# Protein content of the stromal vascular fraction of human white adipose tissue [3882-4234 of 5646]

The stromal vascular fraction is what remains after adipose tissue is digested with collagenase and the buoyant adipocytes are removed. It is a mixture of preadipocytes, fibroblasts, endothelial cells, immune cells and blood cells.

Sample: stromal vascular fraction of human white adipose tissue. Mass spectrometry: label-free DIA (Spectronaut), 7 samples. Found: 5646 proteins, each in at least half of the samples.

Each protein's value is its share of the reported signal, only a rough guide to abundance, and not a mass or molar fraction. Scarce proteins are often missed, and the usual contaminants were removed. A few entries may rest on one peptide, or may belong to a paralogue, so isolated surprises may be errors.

ENO2 – Gamma-enolase | 18 ppm
SAA4 – Serum amyloid A-4 protein | 18 ppm, detected in 5 of 7
DLG1 – Disks large homolog 1 | 18 ppm
TRAPPC13 – Trafficking protein particle complex subunit 13 | 18 ppm
ERGIC2 – Endoplasmic reticulum-Golgi intermediate compartment protein 2 | 18 ppm
TSR2 – Pre-rRNA-processing protein TSR2 homolog | 18 ppm, detected in 5 of 7
SLC25A16 – Solute carrier family 25 member 16 | 18 ppm
TRIM32 – E3 ubiquitin-protein ligase TRIM32 | 18 ppm, detected in 6 of 7
FUT11 – GDP-fucose protein O-fucosyltransferase 4 | 18 ppm, detected in 5 of 7
HSPBP1 – Hsp70-binding protein 1 | 18 ppm, detected in 6 of 7
ATE1 – Isoform of O95260, Arginyl-tRNA--protein transferase 1 | 18 ppm, detected in 6 of 7
ANKRD28 – Serine/threonine-protein phosphatase 6 regulatory ankyrin repeat subunit A | 18 ppm
TPP1 – Tripeptidyl-peptidase 1 | 18 ppm, detected in 5 of 7
EIF2B1 – Translation initiation factor eIF2B subunit alpha | 18 ppm
MRPS18B – Small ribosomal subunit protein mS40 | 18 ppm
SLC25A46 – Mitochondrial outer membrane protein SLC25A46 | 18 ppm, detected in 6 of 7
PARP12 – Protein mono-ADP-ribosyltransferase PARP12 | 18 ppm, detected in 5 of 7
SLC9A9 – Sodium/hydrogen exchanger 9 | 18 ppm, detected in 6 of 7
RABL6 – Rab-like protein 6 | 18 ppm, detected in 6 of 7
CARD19 – Caspase recruitment domain-containing protein 19 | 18 ppm
CRK – Adapter molecule crk | 18 ppm, detected in 6 of 7
SRSF11 – Serine/arginine-rich splicing factor 11 | 18 ppm
VPS13A – Intermembrane lipid transfer protein VPS13A | 18 ppm
ATG16L1 – Autophagy-related protein 16-1 | 18 ppm, detected in 5 of 7
SUMF1 – Formylglycine-generating enzyme | 18 ppm
NUP188 – Nucleoporin NUP188 | 18 ppm
PRRX1 – Paired mesoderm homeobox protein 1 | 18 ppm, detected in 5 of 7
FAM20B – Glycosaminoglycan xylosylkinase | 18 ppm, detected in 6 of 7
TOMM5 – Mitochondrial import receptor subunit TOM5 homolog | 18 ppm, detected in 6 of 7
DOCK8 – Dedicator of cytokinesis protein 8 | 18 ppm
RBPJ – Recombining binding protein suppressor of hairless | 18 ppm
TOR1B – Torsin-1B | 18 ppm
SEPSECS – O-phosphoseryl-tRNA(Sec) selenium transferase | 18 ppm, detected in 5 of 7
ACAN – Aggrecan core protein | 18 ppm, detected in 6 of 7
STRN4 – Striatin-4 | 18 ppm
EIF4E2 – Eukaryotic translation initiation factor 4E type 2 | 18 ppm, detected in 4 of 7
ATG9A – Autophagy-related protein 9A | 18 ppm
BSCL2 – Seipin | 18 ppm, detected in 5 of 7
C1orf198 – Uncharacterized protein C1orf198 | 18 ppm, detected in 6 of 7
GABARAPL1 – Gamma-aminobutyric acid receptor-associated protein-like 1 | 18 ppm, detected in 5 of 7
ZC3HC1 – Zinc finger C3HC-type protein 1 | 18 ppm
CSNK1D – Casein kinase I isoform delta | 18 ppm, detected in 5 of 7
PRKCE – Protein kinase C epsilon type | 18 ppm, detected in 6 of 7
XRCC4 – DNA repair protein XRCC4 | 17 ppm, detected in 6 of 7
GALC – Galactocerebrosidase | 17 ppm, detected in 5 of 7
HCAR3 – Hydroxycarboxylic acid receptor 3 | 17 ppm, detected in 6 of 7
CTNNBL1 – Beta-catenin-like protein 1 | 17 ppm
TMEM123 – Porimin | 17 ppm, detected in 4 of 7
MRGPRF – Mas-related G-protein coupled receptor member F | 17 ppm
INSR – Insulin receptor | 17 ppm, detected in 6 of 7
LRCH3 – DISP complex protein LRCH3 | 17 ppm
UBL5 – Ubiquitin-like protein 5 | 17 ppm, detected in 5 of 7
VPS26C – Vacuolar protein sorting-associated protein 26C | 17 ppm
PRTFDC1 – Phosphoribosyltransferase domain-containing protein 1 | 17 ppm, detected in 6 of 7
TBC1D4 – TBC1 domain family member 4 | 17 ppm
NUP54 – Nucleoporin p54 | 17 ppm
OGFRL1 – Opioid growth factor receptor-like protein 1 | 17 ppm, detected in 6 of 7
TXLNA – Alpha-taxilin | 17 ppm, detected in 6 of 7
PLEKHF1 – Pleckstrin homology domain-containing family F member 1 | 17 ppm
PLAA – Phospholipase A-2-activating protein | 17 ppm
OSBPL9 – Oxysterol-binding protein-related protein 9 | 17 ppm
TNPO2 – Transportin-2 | 17 ppm
TOMM20 – Mitochondrial import receptor subunit TOM20 homolog | 17 ppm, detected in 6 of 7
BRD4 – Bromodomain-containing protein 4 | 17 ppm
DHX38 – Pre-mRNA-splicing factor ATP-dependent RNA helicase PRP16 | 17 ppm
MRPL39 – Large ribosomal subunit protein mL39 | 17 ppm
ARRDC1 – Arrestin domain-containing protein 1 | 17 ppm, detected in 6 of 7
GSPT2 – Eukaryotic peptide chain release factor GTP-binding subunit ERF3B | 17 ppm, detected in 5 of 7
SNAP29 – Synaptosomal-associated protein 29 | 17 ppm
SNW1 – SNW domain-containing protein 1 | 17 ppm, detected in 5 of 7
CMTR1 – Cap-specific mRNA (nucleoside-2'-O-)-methyltransferase 1 | 17 ppm
TMEM115 – Transmembrane protein 115 | 17 ppm, detected in 4 of 7
TXNDC9 – Thioredoxin domain-containing protein 9 | 17 ppm, detected in 6 of 7
RASA1 – Ras GTPase-activating protein 1 | 17 ppm
MAP3K20 – Mitogen-activated protein kinase kinase kinase 20 | 17 ppm, detected in 6 of 7
GK – Glycerol kinase | 17 ppm, detected in 5 of 7
COMMD5 – COMM domain-containing protein 5 | 17 ppm, detected in 5 of 7
GNL3L – Guanine nucleotide-binding protein-like 3-like protein | 17 ppm, detected in 4 of 7
BECN1 – Beclin-1 | 17 ppm, detected in 6 of 7
SMPD4 – Sphingomyelin phosphodiesterase 4 | 17 ppm, detected in 6 of 7
MAP3K3 – Mitogen-activated protein kinase kinase kinase 3 | 17 ppm, detected in 5 of 7
TP53RK – EKC/KEOPS complex subunit TP53RK | 17 ppm
PPWD1 – Peptidylprolyl isomerase domain and WD repeat-containing protein 1 | 17 ppm, detected in 6 of 7
SCAMP1 – Secretory carrier-associated membrane protein 1 | 17 ppm
IRF2BP1 – Interferon regulatory factor 2-binding protein 1 | 17 ppm, detected in 5 of 7
BID – BH3-interacting domain death agonist | 17 ppm
EIF2A – Eukaryotic translation initiation factor 2A | 17 ppm, detected in 6 of 7
ISCU – Iron-sulfur cluster assembly enzyme ISCU | 17 ppm
XAB2 – Pre-mRNA-splicing factor SYF1 | 17 ppm
MPRIP – Isoform of Q6WCQ1, Myosin phosphatase Rho-interacting protein | 17 ppm, detected in 6 of 7
EWSR1 – RNA-binding protein EWS | 17 ppm
NUDT16L1 – Tudor-interacting repair regulator protein | 17 ppm, detected in 4 of 7
AMPH – Amphiphysin | 17 ppm, detected in 5 of 7
BCL10 – B-cell lymphoma/leukemia 10 | 17 ppm, detected in 5 of 7
GLRX5 – Glutaredoxin-related protein 5, mitochondrial | 17 ppm, detected in 6 of 7
GSK3B – Glycogen synthase kinase-3 beta | 17 ppm, detected in 6 of 7
ACAD11 – Acyl-CoA dehydrogenase family member 11 | 17 ppm
RPS6KA4 – Ribosomal protein S6 kinase alpha-4 | 17 ppm, detected in 6 of 7
DIP2C – Disco-interacting protein 2 homolog C | 17 ppm, detected in 5 of 7
RAP2C – Ras-related protein Rap-2c | 17 ppm
CD163L1 – Scavenger receptor cysteine-rich type 1 protein M160 | 17 ppm, detected in 5 of 7
SPG21 – Maspardin | 17 ppm, detected in 6 of 7
OSGEP – tRNA N6-adenosine threonylcarbamoyltransferase | 17 ppm
OGFOD3 – 2-oxoglutarate and iron-dependent oxygenase domain-containing protein 3 | 17 ppm, detected in 4 of 7
ZBTB20 – Zinc finger and BTB domain-containing protein 20 | 17 ppm, detected in 6 of 7
RRAGC – Ras-related GTP-binding protein C | 17 ppm
RNASE1 – Ribonuclease pancreatic | 17 ppm, detected in 6 of 7
CRELD2 – Protein disulfide isomerase CRELD2 | 17 ppm
ATG3 – Ubiquitin-like-conjugating enzyme ATG3 | 17 ppm
F10 – Coagulation factor X | 17 ppm, detected in 6 of 7
IRF3 – Interferon regulatory factor 3 | 17 ppm, detected in 6 of 7
NUP88 – Nuclear pore complex protein Nup88 | 17 ppm
SFXN5 – Sideroflexin-5 | 17 ppm, detected in 6 of 7
RPS6KB1 – Ribosomal protein S6 kinase beta-1 | 17 ppm, detected in 5 of 7
LIMD1 – LIM domain-containing protein 1 | 17 ppm, detected in 5 of 7
MRPS22 – Small ribosomal subunit protein mS22 | 17 ppm, detected in 5 of 7
ABCD1 – ATP-binding cassette sub-family D member 1 | 17 ppm
KIAA2013 – Uncharacterized protein KIAA2013 | 17 ppm
SLC12A9 – Solute carrier family 12 member 9 | 17 ppm, detected in 5 of 7
CALCRL – Calcitonin gene-related peptide type 1 receptor | 17 ppm, detected in 6 of 7
ITCH – E3 ubiquitin-protein ligase Itchy homolog | 17 ppm
ATP6V1F – V-type proton ATPase subunit F | 17 ppm, detected in 5 of 7
NISCH – Nischarin | 17 ppm, detected in 6 of 7
PIP5K1C – Phosphatidylinositol 4-phosphate 5-kinase type-1 gamma | 17 ppm, detected in 6 of 7
PARVG – Gamma-parvin | 17 ppm
CSAD – Cysteine sulfinic acid decarboxylase | 17 ppm, detected in 4 of 7
APOA4 – Apolipoprotein A-IV | 17 ppm, detected in 6 of 7
LRRFIP2 – Leucine-rich repeat flightless-interacting protein 2 | 17 ppm, detected in 6 of 7
AP3S1 – AP-3 complex subunit sigma-1 | 17 ppm, detected in 6 of 7
MAN2A1 – Alpha-mannosidase 2 | 17 ppm
CPD – Carboxypeptidase D | 17 ppm, detected in 5 of 7
TMEM254 – Transmembrane protein 254 | 17 ppm, detected in 6 of 7
GYPA – Glycophorin-A | 17 ppm
ATM – Serine-protein kinase ATM | 17 ppm, detected in 5 of 7
GRK2 – Beta-adrenergic receptor kinase 1 | 17 ppm
CHP1 – Calcineurin B homologous protein 1 | 17 ppm
DHX37 – Probable ATP-dependent RNA helicase DHX37 | 17 ppm, detected in 4 of 7
DYM – Dymeclin | 17 ppm, detected in 6 of 7
HTATSF1 – 17S U2 SnRNP complex component HTATSF1 | 17 ppm
DTNA – Dystrobrevin alpha | 17 ppm
SART1 – U4/U6.U5 tri-snRNP-associated protein 1 | 17 ppm
GPKOW – G-patch domain and KOW motifs-containing protein | 17 ppm, detected in 6 of 7
ACYP2 – Acylphosphatase-2 | 17 ppm, detected in 5 of 7
ARID1A – AT-rich interactive domain-containing protein 1A | 17 ppm
HIP1R – Huntingtin-interacting protein 1-related protein | 17 ppm, detected in 6 of 7
GOLPH3 – Golgi phosphoprotein 3 | 17 ppm
RILP – Rab-interacting lysosomal protein | 17 ppm, detected in 6 of 7
MRPL21 – Large ribosomal subunit protein bL21m | 17 ppm, detected in 4 of 7
RAB29 – Ras-related protein Rab-7L1 | 17 ppm, detected in 5 of 7
PAXX – Protein PAXX | 17 ppm
IVNS1ABP – Influenza virus NS1A-binding protein | 17 ppm
DERL2 – Derlin-2 | 17 ppm, detected in 6 of 7
TPMT – Thiopurine S-methyltransferase | 17 ppm, detected in 6 of 7
ENSG00000262304 – ENSG00000262304 readthrough, FGGY_N domain-containing protein | 17 ppm, detected in 6 of 7
DNAJC17 – DnaJ homolog subfamily C member 17 | 17 ppm, detected in 6 of 7
C6orf120 – UPF0669 protein C6orf120 | 17 ppm, detected in 6 of 7
DDB2 – DNA damage-binding protein 2 | 17 ppm, detected in 6 of 7
IFIT3 – Interferon-induced protein with tetratricopeptide repeats 3 | 17 ppm, detected in 6 of 7
TOR3A – Torsin-3A | 17 ppm, detected in 6 of 7
PPM1B – Protein phosphatase 1B | 16 ppm
PHRF1 – PHD and RING finger domain-containing protein 1 | 16 ppm, detected in 4 of 7
TRIM26 – Tripartite motif-containing protein 26 | 16 ppm
PTRHD1 – Putative peptidyl-tRNA hydrolase PTRHD1 | 16 ppm
TPRG1L – Tumor protein p63-regulated gene 1-like protein | 16 ppm
ASH2L – Set1/Ash2 histone methyltransferase complex subunit ASH2 | 16 ppm, detected in 6 of 7
FGD4 – FYVE, RhoGEF and PH domain-containing protein 4 | 16 ppm, detected in 6 of 7
TARDBP – TAR DNA-binding protein 43 | 16 ppm, detected in 6 of 7
ECPAS – Proteasome adapter and scaffold protein ECM29 | 16 ppm
VWA8 – von Willebrand factor A domain-containing protein 8 | 16 ppm, detected in 6 of 7
NOP9 – Nucleolar protein 9 | 16 ppm, detected in 5 of 7
RRP1 – Ribosomal RNA processing protein 1 homolog A | 16 ppm
UTP18 – U3 small nucleolar RNA-associated protein 18 homolog | 16 ppm, detected in 4 of 7
PGGT1B – Geranylgeranyl transferase type-1 subunit beta | 16 ppm, detected in 6 of 7
VPS26B – Vacuolar protein sorting-associated protein 26B | 16 ppm
BORCS7 – BLOC-1-related complex subunit 7 | 16 ppm, detected in 5 of 7
MEMO1 – Protein MEMO1 | 16 ppm, detected in 6 of 7
CAPN7 – Calpain-7 | 16 ppm, detected in 6 of 7
HSDL1 – Inactive hydroxysteroid dehydrogenase-like protein 1 | 16 ppm
SEC24D – Protein transport protein Sec24D | 16 ppm
RINT1 – RAD50-interacting protein 1 | 16 ppm, detected in 6 of 7
SVIL – Supervillin | 16 ppm, detected in 6 of 7
SLC16A1 – Monocarboxylate transporter 1 | 16 ppm
APAF1 – Apoptotic protease-activating factor 1 | 16 ppm
NFKB2 – Nuclear factor NF-kappa-B p100 subunit | 16 ppm, detected in 5 of 7
FAF1 – FAS-associated factor 1 | 16 ppm
FAR1 – Fatty acyl-CoA reductase 1 | 16 ppm, detected in 4 of 7
PLG – Plasminogen | 16 ppm
PRNP – Major prion protein | 16 ppm
JAK1 – Tyrosine-protein kinase JAK1 | 16 ppm, detected in 6 of 7
CBR4 – 3-oxoacyl-[acyl-carrier-protein] reductase | 16 ppm, detected in 4 of 7
RPF2 – Ribosome production factor 2 homolog | 16 ppm
GNL3 – Guanine nucleotide-binding protein-like 3 | 16 ppm
CLCC1 – Chloride channel CLIC-like protein 1 | 16 ppm
PDCD11 – Protein RRP5 homolog | 16 ppm
NUP210 – Nuclear pore membrane glycoprotein 210 | 16 ppm
PARS2 – Probable proline--tRNA ligase, mitochondrial | 16 ppm, detected in 6 of 7
RTCA – RNA 3'-terminal phosphate cyclase | 16 ppm
ZMPSTE24 – CAAX prenyl protease 1 homolog | 16 ppm
TMEM231 – Transmembrane protein 231 | 16 ppm, detected in 6 of 7
COL15A1 – Collagen alpha-1(XV) chain | 16 ppm, detected in 6 of 7
EIF2B5 – Translation initiation factor eIF2B subunit epsilon | 16 ppm
NEU1 – Sialidase-1 | 16 ppm, detected in 5 of 7
PSMB1 – Proteasome subunit beta type-1 | 16 ppm
FAF2 – FAS-associated factor 2 | 16 ppm
INTS1 – Integrator complex subunit 1 | 16 ppm, detected in 6 of 7
PEX14 – Peroxisomal membrane protein PEX14 | 16 ppm
FSTL1 – Follistatin-related protein 1 | 16 ppm, detected in 6 of 7
ARHGAP6 – Rho GTPase-activating protein 6 | 16 ppm, detected in 5 of 7
CDC23 – Cell division cycle protein 23 homolog | 16 ppm
GSTZ1 – Isoform of O43708, Maleylacetoacetate isomerase | 16 ppm
ISOC2 – Isochorismatase domain-containing protein 2 | 16 ppm, detected in 6 of 7
GOLIM4 – Golgi integral membrane protein 4 | 16 ppm
RNF170 – E3 ubiquitin-protein ligase RNF170 | 16 ppm
ALCAM – CD166 antigen | 16 ppm
ARHGAP10 – Rho GTPase-activating protein 10 | 16 ppm
TRAPPC9 – Trafficking protein particle complex subunit 9 | 16 ppm
NOTCH1 – Neurogenic locus notch homolog protein 1 | 16 ppm, detected in 6 of 7
LACTB2 – Endoribonuclease LACTB2 | 16 ppm
SMAD2 – Mothers against decapentaplegic homolog 2 | 16 ppm
OXA1L – Mitochondrial inner membrane protein OXA1L | 16 ppm, detected in 5 of 7
SLC35F6 – Solute carrier family 35 member F6 | 16 ppm
CCNY – Cyclin-Y | 16 ppm
LTBP2 – Latent-transforming growth factor beta-binding protein 2 | 16 ppm, detected in 4 of 7
RCL1 – RNA 3'-terminal phosphate cyclase-like protein | 16 ppm, detected in 4 of 7
HSD11B1 – 11-beta-hydroxysteroid dehydrogenase 1 | 16 ppm, detected in 6 of 7
GLMP – Glycosylated lysosomal membrane protein | 16 ppm, detected in 5 of 7
RHBDD1 – Rhomboid-related protein 4 | 16 ppm, detected in 5 of 7
TNXB – Tenascin-X | 16 ppm
PLAUR – Urokinase plasminogen activator surface receptor | 16 ppm, detected in 6 of 7
PDE5A – cGMP-specific 3',5'-cyclic phosphodiesterase | 16 ppm
ARFGEF1 – Brefeldin A-inhibited guanine nucleotide-exchange protein 1 | 16 ppm
LPCAT1 – Lysophosphatidylcholine acyltransferase 1 | 16 ppm
SETD3 – Actin-histidine N-methyltransferase | 16 ppm, detected in 6 of 7
TINAGL1 – Tubulointerstitial nephritis antigen-like | 16 ppm, detected in 6 of 7
UGGT2 – UDP-glucose:glycoprotein glucosyltransferase 2 | 16 ppm, detected in 6 of 7
MYD88 – Myeloid differentiation primary response protein MyD88 | 16 ppm
SH3D19 – SH3 domain-containing protein 19 | 16 ppm
DNMBP – Dynamin-binding protein | 16 ppm, detected in 5 of 7
PAAF1 – Proteasomal ATPase-associated factor 1 | 16 ppm, detected in 6 of 7
GPN1 – GPN-loop GTPase 1 | 16 ppm, detected in 6 of 7
ZNF512 – Zinc finger protein 512 | 16 ppm
MRPS35 – Small ribosomal subunit protein mS35 | 16 ppm
SAP30L – Histone deacetylase complex subunit SAP30L | 16 ppm, detected in 6 of 7
MAP3K7 – Mitogen-activated protein kinase kinase kinase 7 | 16 ppm, detected in 6 of 7
TOE1 – Target of EGR1 protein 1 | 16 ppm, detected in 6 of 7
DIP2B – Disco-interacting protein 2 homolog B | 16 ppm, detected in 6 of 7
NBN – Nibrin | 16 ppm, detected in 6 of 7
ARHGEF17 – Rho guanine nucleotide exchange factor 17 | 16 ppm, detected in 5 of 7
TAB1 – TGF-beta-activated kinase 1 and MAP3K7-binding protein 1 | 16 ppm, detected in 6 of 7
PPP1R12C – Protein phosphatase 1 regulatory subunit 12C | 16 ppm
PARP14 – Protein mono-ADP-ribosyltransferase PARP14 | 16 ppm, detected in 5 of 7
ANKRD17 – Ankyrin repeat domain-containing protein 17 | 16 ppm, detected in 6 of 7
NEDD4 – E3 ubiquitin-protein ligase NEDD4 | 16 ppm, detected in 6 of 7
CYB5R2 – NADH-cytochrome b5 reductase 2 | 16 ppm
RBM47 – RNA-binding protein 47 | 16 ppm, detected in 4 of 7
MRPL43 – Large ribosomal subunit protein mL43 | 16 ppm, detected in 5 of 7
ERLIN1 – Erlin-1 | 16 ppm
MRPL9 – Large ribosomal subunit protein bL9m | 16 ppm, detected in 6 of 7
EPN2 – Epsin-2 | 16 ppm, detected in 5 of 7
BOP1 – Ribosome biogenesis protein BOP1 | 16 ppm
MRPL22 – Large ribosomal subunit protein uL22m | 16 ppm
DCK – Deoxycytidine kinase | 15 ppm, detected in 6 of 7
DCTN6 – Dynactin subunit 6 | 15 ppm
MRPL48 – Large ribosomal subunit protein mL48 | 15 ppm
STARD3NL – STARD3 N-terminal-like protein | 15 ppm, detected in 6 of 7
RNF121 – E3 ubiquitin ligase RNF121 | 15 ppm, detected in 6 of 7
TCEAL4 – Transcription elongation factor A protein-like 4 | 15 ppm, detected in 5 of 7
MIEN1 – Migration and invasion enhancer 1 | 15 ppm, detected in 5 of 7
ACOT8 – Acyl-coenzyme A thioesterase 8 | 15 ppm, detected in 6 of 7
BPNT1 – 3'(2'),5'-bisphosphate nucleotidase 1 | 15 ppm
FHIT – Bis(5'-adenosyl)-triphosphatase | 15 ppm, detected in 4 of 7
INPP1 – Inositol polyphosphate 1-phosphatase | 15 ppm, detected in 6 of 7
DRAP1 – Dr1-associated corepressor | 15 ppm
CBX5 – Chromobox protein homolog 5 | 15 ppm
TMEM135 – Transmembrane protein 135 | 15 ppm, detected in 6 of 7
ELP1 – Elongator complex protein 1 | 15 ppm
MTX3 – Metaxin-3 | 15 ppm, detected in 5 of 7
CUL4B – Cullin-4B | 15 ppm
GTF3C3 – General transcription factor 3C polypeptide 3 | 15 ppm, detected in 6 of 7
YIF1B – Protein YIF1B | 15 ppm
PLA2G15 – Lysosomal phospholipase A and acyltransferase | 15 ppm, detected in 5 of 7
ATXN10 – Ataxin-10 | 15 ppm, detected in 5 of 7
VPS53 – Vacuolar protein sorting-associated protein 53 homolog | 15 ppm, detected in 6 of 7
MTR – Methionine synthase | 15 ppm, detected in 5 of 7
CD84 – SLAM family member 5 | 15 ppm, detected in 5 of 7
NDUFA11 – NADH dehydrogenase [ubiquinone] 1 alpha subcomplex subunit 11 | 15 ppm, detected in 6 of 7
PMF1 – Polyamine-modulated factor 1 | 15 ppm, detected in 6 of 7
CLASP1 – CLIP-associating protein 1 | 15 ppm
MAP2K3 – Dual specificity mitogen-activated protein kinase kinase 3 | 15 ppm
IFNGR1 – Interferon gamma receptor 1 | 15 ppm, detected in 6 of 7
PEX11B – Peroxisomal membrane protein 11B | 15 ppm
GMEB1 – Glucocorticoid modulatory element-binding protein 1 | 15 ppm, detected in 4 of 7
CHORDC1 – Cysteine and histidine-rich domain-containing protein 1 | 15 ppm
CFDP1 – Craniofacial development protein 1 | 15 ppm, detected in 5 of 7
RASSF2 – Ras association domain-containing protein 2 | 15 ppm, detected in 6 of 7
MMRN2 – Multimerin-2 | 15 ppm, detected in 6 of 7
TOMM22 – Mitochondrial import receptor subunit TOM22 homolog | 15 ppm, detected in 5 of 7
NEMP1 – Nuclear envelope integral membrane protein 1 | 15 ppm, detected in 5 of 7
TRAF2 – TNF receptor-associated factor 2 | 15 ppm, detected in 5 of 7
ADGRL2 – Adhesion G protein-coupled receptor L2 | 15 ppm, detected in 5 of 7
DOCK1 – Dedicator of cytokinesis protein 1 | 15 ppm
NUDT19 – Acyl-coenzyme A diphosphatase NUDT19 | 15 ppm
GOLGA2 – Golgin subfamily A member 2 | 15 ppm
ATL1 – Atlastin-1 | 15 ppm, detected in 6 of 7
PYM1 – Partner of Y14 and mago | 15 ppm
TERF2IP – Telomeric repeat-binding factor 2-interacting protein 1 | 15 ppm
WARS2 – Tryptophan--tRNA ligase, mitochondrial | 15 ppm
RMND5A – E3 ubiquitin-protein transferase RMND5A | 15 ppm, detected in 4 of 7
RTF1 – RNA polymerase-associated protein RTF1 homolog | 15 ppm
ABRAXAS2 – BRISC complex subunit Abraxas 2 | 15 ppm
MCAT – Malonyl-CoA-acyl carrier protein transacylase, mitochondrial | 15 ppm, detected in 5 of 7
PTCD3 – Small ribosomal subunit protein mS39 | 15 ppm
NOC2L – Nucleolar complex protein 2 homolog | 15 ppm
CRYZL1 – Quinone oxidoreductase-like protein 1 | 15 ppm, detected in 6 of 7
GALE – UDP-glucose 4-epimerase | 15 ppm, detected in 5 of 7
PKM – Isoform of P14618, Pyruvate kinase | 15 ppm
BRD3 – Bromodomain-containing protein 3 | 15 ppm, detected in 6 of 7
SELP – P-selectin | 15 ppm, detected in 6 of 7
TIMP2 – Metalloproteinase inhibitor 2 | 15 ppm, detected in 4 of 7
TRAPPC12 – Trafficking protein particle complex subunit 12 | 15 ppm
MTA1 – Metastasis-associated protein MTA1 | 15 ppm, detected in 6 of 7
SPI1 – Transcription factor PU.1 | 15 ppm, detected in 5 of 7
RHOT2 – Mitochondrial Rho GTPase 2 | 15 ppm, detected in 6 of 7
NARS2 – Asparaginyl-tRNA synthetase | 15 ppm
UPF2 – Regulator of nonsense transcripts 2 | 15 ppm
SEC24B – Protein transport protein Sec24B | 15 ppm
STX16 – Syntaxin-16 | 15 ppm, detected in 6 of 7
NAALADL2 – Inactive N-acetylated-alpha-linked acidic dipeptidase-like protein 2 | 15 ppm, detected in 5 of 7
IL18R1 – Interleukin-18 receptor 1 | 15 ppm, detected in 4 of 7
DDX19B – ATP-dependent RNA helicase DDX19B | 15 ppm, detected in 6 of 7
RIOX2 – Ribosomal oxygenase 2 | 15 ppm
ALG10/ALG10B – Dol-P-Glc:Glc(2)Man(9)GlcNAc(2)-PP-Dol alpha-1,2-glucosyltransferase | 15 ppm, detected in 6 of 7
YIF1A – Protein YIF1A | 15 ppm, detected in 6 of 7
GAK – Cyclin-G-associated kinase | 15 ppm
DHRS3 – Short-chain dehydrogenase/reductase 3 | 15 ppm, detected in 6 of 7
TPCN1 – Two pore channel protein 1 | 15 ppm, detected in 5 of 7
TJP2 – Tight junction protein 2 | 15 ppm
HSPA14 – Heat shock 70 kDa protein 14 | 15 ppm, detected in 6 of 7
ORMDL2 – ORM1-like protein 2 | 15 ppm
SAFB2 – Scaffold attachment factor B2 | 15 ppm, detected in 6 of 7
KIRREL1 – Kin of IRRE-like protein 1 | 15 ppm, detected in 5 of 7
ENSEMBL:ENSBTAP00000011227 – taurus) 15 kDa protein | 15 ppm, detected in 5 of 7
ZC3H15 – Zinc finger CCCH domain-containing protein 15 | 15 ppm, detected in 6 of 7
POLR2J – DNA-directed RNA polymerase II subunit RPB11-a | 15 ppm
ACSS2 – Acetyl-coenzyme A synthetase, cytoplasmic | 15 ppm, detected in 5 of 7
GOPC – Golgi-associated PDZ and coiled-coil motif-containing protein | 15 ppm, detected in 5 of 7
MMGT1 – ER membrane protein complex subunit 5 | 15 ppm, detected in 6 of 7
INPPL1 – Phosphatidylinositol 3,4,5-trisphosphate 5-phosphatase 2 | 15 ppm
CD40 – Tumor necrosis factor receptor superfamily member 5 | 15 ppm, detected in 6 of 7
EXOSC5 – Exosome complex component RRP46 | 15 ppm, detected in 5 of 7
WWOX – WW domain-containing oxidoreductase | 15 ppm, detected in 6 of 7
AAR2 – Protein AAR2 homolog | 15 ppm, detected in 4 of 7
PPP2R5D – Serine/threonine-protein phosphatase 2A 56 kDa regulatory subunit delta isoform | 15 ppm